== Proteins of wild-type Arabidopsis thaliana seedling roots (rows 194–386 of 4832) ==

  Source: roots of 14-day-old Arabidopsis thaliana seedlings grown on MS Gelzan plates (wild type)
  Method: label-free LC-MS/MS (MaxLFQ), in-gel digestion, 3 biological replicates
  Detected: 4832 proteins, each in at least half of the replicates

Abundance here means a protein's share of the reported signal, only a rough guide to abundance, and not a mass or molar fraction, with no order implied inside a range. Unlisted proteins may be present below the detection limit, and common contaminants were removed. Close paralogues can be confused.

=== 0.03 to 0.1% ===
gene name	protein name
AAE3	Oxalate--CoA ligase
ABCB4	ABC transporter B family member 4
ACCT2	Acetyl-CoA acetyltransferase 2
ACLB-1	ATP-citrate synthase beta chain protein 1
ACO1	Aconitate hydratase 1
ACO2	Aconitate hydratase 2, mitochondrial
ACX3	Acyl-coenzyme A oxidase 3, peroxisomal
ADF3	Actin-depolymerizing factor 3
ADH2	Alcohol dehydrogenase class-3
AHA1	ATPase 1, plasma membrane-type
ALAAT1	Alanine aminotransferase 1, mitochondrial
ANN2	Annexin D2
APT1	Adenine phosphoribosyltransferase 1, chloroplastic
ARFA1E	ADP-ribosylation factor A1E
At1g07750	AT1G07750 protein
At2g20420	Succinate--CoA ligase [ADP-forming] subunit beta, mitochondrial
At2g21390	Coatomer subunit alpha-2
At2g36580	Pyruvate kinase
At3g13930	Dihydrolipoyllysine-residue acetyltransferase component 2 of pyruvate dehydrogenase complex, mitochondrial
At3g26450	Major latex protein, putative
At4g15390	HSR201 like protein
At4g25900	glucose-6-phosphate 1-epimerase
At4g28440	Uncharacterized protein At4g28440
At4g29690	At4g29690
At4g34450	Coatomer subunit gamma
At5g05010	Coatomer subunit delta
At5g08300	Succinate--CoA ligase [ADP-forming] subunit alpha-1, mitochondrial
At5g18420	CCR4-NOT transcription complex subunit 11
At5g23830	MD-2-related lipid-recognition domain-containing protein
At5g46900	(thale cress) hypothetical protein
ATP4	ATP synthase protein MI25
BAS1	2-Cys peroxiredoxin BAS1, chloroplastic
CAT2	Catalase-2
CCT1	T-complex protein 1 subunit alpha
CCT4	T-complex protein 1 subunit delta
CCT6A	T-complex protein 1 subunit zeta 1
CCT8	T-complex protein 1 subunit theta
CHI-B	Basic endochitinase B
CID10	Polyadenylate-binding protein-interacting protein 10
CPN60	Chaperonin CPN60, mitochondrial
CPN60A1	Chaperonin 60 subunit alpha 1, chloroplastic
CPN60B1	Chaperonin 60 subunit beta 1, chloroplastic
CRT1	Calreticulin-1
CRT2	Calreticulin-2
CTIMC	Triosephosphate isomerase, cytosolic
CYP18-3	Peptidyl-prolyl cis-trans isomerase CYP18-3
DGR2	Protein DUF642 L-GALACTONO-1,4-LACTONE-RESPONSIVE GENE 2
DIM	Delta(24)-sterol reductase
DTC	Mitochondrial dicarboxylate/tricarboxylate transporter DTC
EMB1467	NADH dehydrogenase [ubiquinone] iron-sulfur protein 1, mitochondrial
emb1974	embryo defective 1974
FIB2	rRNA 2'-O-methyltransferase fibrillarin 2
FSD1	Superoxide dismutase [Fe] 1, chloroplastic
GAMMACA2	Gamma carbonic anhydrase 2, mitochondrial
GAMMACAL1	Gamma carbonic anhydrase-like 1, mitochondrial
GLDP2	Glycine dehydrogenase (decarboxylating) 2, mitochondrial
GLP4	Germin-like protein subfamily 2 member 1
GRF10	14-3-3-like protein GF14 epsilon
GRF2	14-3-3-like protein GF14 omega
GRF4	14-3-3-like protein GF14 phi
GRF5	14-3-3-like protein GF14 upsilon
GRF6	14-3-3-like protein G-BOX factor 14 lambda
GSTF10	Glutathione S-transferase F10
HEL	Hevein-like preproprotein
HMGS	Hydroxymethylglutaryl-CoA synthase
HSP70-10	Heat shock 70 kDa protein 10, mitochondrial
HSP90-2	Heat shock protein 90-2
HTR2	Histone H3.1
IAR4	Pyruvate dehydrogenase E1 component subunit alpha-2, mitochondrial
IDH5	Isocitrate dehydrogenase [NAD] catalytic subunit 5, mitochondrial
IIL1	3-isopropylmalate dehydratase large subunit, chloroplastic
IMPA2	Importin subunit alpha-2
IPP2	Isopentenyl-diphosphate Delta-isomerase II, chloroplastic
JAL22	Jacalin-related lectin 22
KAS1	3-oxoacyl-[acyl-carrier-protein] synthase I, chloroplastic
KTI4	Kunitz trypsin inhibitor 4
LACS6	Long chain acyl-CoA synthetase 6, peroxisomal
LAP1	Leucine aminopeptidase 1
LPD2	Dihydrolipoyl dehydrogenase 2, mitochondrial
MDAR1	Monodehydroascorbate reductase 1, peroxisomal
ML3	MD-2-related lipid-recognition protein 3
MOD1	Enoyl-[acyl-carrier-protein] reductase [NADH], chloroplastic
MPPalpha1	Probable mitochondrial-processing peptidase subunit alpha-1, mitochondrial
MPPbeta	Probable mitochondrial-processing peptidase subunit beta, mitochondrial
MPT3	Mitochondrial phosphate carrier protein 3, mitochondrial
MTHFR1	Methylenetetrahydrofolate reductase (NADH) 1
NDK1	Nucleoside diphosphate kinase 1
NDPK3	Nucleoside diphosphate kinase III, chloroplastic/mitochondrial
NMT2	Phosphoethanolamine N-methyltransferase 2
no	
NOP56	homolog of nucleolar protein NOP56
NUCL1	Nucleolin 1
OPR1	12-oxophytodienoate reductase 1
OSM34	Osmotin-like protein OSM34
OST48	Dolichyl-diphosphooligosaccharide--protein glycosyltransferase 48 kDa subunit
PAB8	Polyadenylate-binding protein 8
PAE7	Pectin acetylesterase 7
PAL1	Phenylalanine ammonia-lyase 1
PATL2	Patellin-2
PBA1	Proteasome subunit beta type-6
PCK1	Phosphoenolpyruvate carboxykinase (ATP) 1
PDIL1-1	Protein disulfide isomerase-like 1-1
PDIL2-1	Protein disulfide-isomerase like 2-1
PECT1	Ethanolamine-phosphate cytidylyltransferase
PED1	3-ketoacyl-CoA thiolase 2, peroxisomal
PER22	Peroxidase 22
PER27	Peroxidase 27
PER3	Peroxidase 3
PER30	Peroxidase 30
PER45	Peroxidase 45
PER69	Peroxidase 69
PFP-ALPHA1	Pyrophosphate--fructose 6-phosphate 1-phosphotransferase subunit alpha 1
PFP-BETA1	Pyrophosphate--fructose 6-phosphate 1-phosphotransferase subunit beta 1
PGD2	6-phosphogluconate dehydrogenase, decarboxylating 2
PGD3	6-phosphogluconate dehydrogenase, decarboxylating 3, chloroplastic
PGK3	Phosphoglycerate kinase 3, cytosolic
PGM2	Probable 2,3-bisphosphoglycerate-independent phosphoglycerate mutase 2
PHB3	Prohibitin-3, mitochondrial
PIP1-2	Aquaporin PIP1-2
PIP1-3	Aquaporin PIP1-3
PIP2-4	Probable aquaporin PIP2-4
PKP1	Plastidial pyruvate kinase 1, chloroplastic
PME18	Pectinesterase/pectinesterase inhibitor 18
POP2	Gamma-aminobutyrate transaminase POP2, mitochondrial
PPC1	Phosphoenolpyruvate carboxylase 1
PRS4	Ribose-phosphate pyrophosphokinase 4
PSAT1	Phosphoserine aminotransferase 1, chloroplastic
PURA	Adenylosuccinate synthetase, chloroplastic
QCR7-1	Cytochrome b-c1 complex subunit 7-1, mitochondrial
RABA1B	Ras-related protein RABA1b
RABD2C	Ras-related protein RABD2c
RBG8	Glycine-rich RNA-binding protein 8
RD21C	Probable cysteine protease RD21C
RGP2	UDP-arabinopyranose mutase 2
RHM1	Trifunctional UDP-glucose 4,6-dehydratase/UDP-4-keto-6-deoxy-D-glucose 3,5-epimerase/UDP-4-keto-L-rhamnose-reductase RHM1
RPL13AA	Large ribosomal subunit protein uL13z
RPL13AB	Large ribosomal subunit protein uL13y
RPL13D	Large ribosomal subunit protein eL13x
RPL14B	Large ribosomal subunit protein eL14y
RPL17A	Large ribosomal subunit protein uL22z
RPL22B	Large ribosomal subunit protein eL22z
RPL22C	Large ribosomal subunit protein eL22y
RPL24A	Large ribosomal subunit protein eL24z
RPL28A	Large ribosomal subunit protein eL28z
RPL30B	Large ribosomal subunit protein eL30y
RPL35D	Large ribosomal subunit protein uL29w
RPL37AC	Large ribosomal subunit protein eL43y
RPL4D	Large ribosomal subunit protein uL4y
RPL5A	Large ribosomal subunit protein uL18z
RPL6A	Large ribosomal subunit protein eL6z
RPL7AB	Large ribosomal subunit protein eL8y
RPL7C	Large ribosomal subunit protein uL30x
RPL7D	Large ribosomal subunit protein uL30w
RPL8C	Large ribosomal subunit protein uL2x
RPN1A	26S proteasome non-ATPase regulatory subunit 2 homolog A
RPN2	Dolichyl-diphosphooligosaccharide--protein glycosyltransferase subunit 2
RPN2A	26S proteasome non-ATPase regulatory subunit 1 homolog A
RPN3A	26S proteasome non-ATPase regulatory subunit 3 homolog A
RPP0B	Large ribosomal subunit protein uL10y
RPS13B	Small ribosomal subunit protein uS15y
RPS14C	Small ribosomal subunit protein uS11x
RPS17A	Small ribosomal subunit protein eS17z
RPS19A	Small ribosomal subunit protein eS19z
RPS20A	Small ribosomal subunit protein uS10z/uS10x
RPS2C	Small ribosomal subunit protein uS5x
RPT5A	26S proteasome regulatory subunit 6A homolog A
SAP1	secreted aspartic protease 1
SBT1.4	Subtilisin-like protease SBT1.4
SDH1-1	Succinate dehydrogenase [ubiquinone] flavoprotein subunit 1, mitochondrial
SEC13B	Protein transport protein SEC13 homolog B
SFGH	S-formylglutathione hydrolase
SHM1	Serine hydroxymethyltransferase 1, mitochondrial
SIR	Assimilatory sulfite reductase (ferredoxin), chloroplastic
TGG4	Myrosinase 4
TIF3A1	Eukaryotic translation initiation factor 3 subunit A
TIF3B1	Eukaryotic translation initiation factor 3 subunit B
TSN1	Ribonuclease TUDOR 1
TSN2	Ribonuclease TUDOR 2
TUA3	tubulin alpha-3
TUFA	Elongation factor Tu, mitochondrial
UAP56a	homolog of human UAP56 a
UCR1-1	Cytochrome b-c1 complex subunit Rieske-1, mitochondrial
UCRQ-1	Cytochrome b-c1 complex subunit 8-1, mitochondrial
UGD2	UDP-glucose 6-dehydrogenase 2
UXS2	UDP-glucuronic acid decarboxylase 2
VDAC1	Mitochondrial outer membrane protein porin 1
VDAC2	Mitochondrial outer membrane protein porin 2
VHA-a3	V-type proton ATPase subunit a3
VHA-C	V-type proton ATPase subunit C
XTH4	Xyloglucan endotransglucosylase/hydrolase protein 4
XYL1	Alpha-xylosidase 1
YchF1	Obg-like ATPase 1
YMF19	ATP synthase protein YMF19